**CG8839 (CG8839, isoform A) in Drosophila melanogaster**

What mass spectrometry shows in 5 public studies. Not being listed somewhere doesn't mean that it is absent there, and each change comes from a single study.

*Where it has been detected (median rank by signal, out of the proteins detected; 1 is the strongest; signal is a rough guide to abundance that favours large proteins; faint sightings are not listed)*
• midgut	#260 of 1400 (1 study)
• S2R+ cells	#930 of 4200 (1 study)
• trachea	#430 of 700 (1 study)
• head	#1600 of 5300 (1 study)
• whole body	#1400 of 3100 (1 study)

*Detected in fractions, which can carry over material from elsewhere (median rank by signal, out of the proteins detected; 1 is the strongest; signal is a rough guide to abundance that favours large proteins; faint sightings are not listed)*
• S2 cells, lipid droplets	#3 of 4100 (1 study)

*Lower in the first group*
• Fl(2)d knockdown vs lacZ control knockdown — Drosophila S2R+ cells — 2.1x (n=4)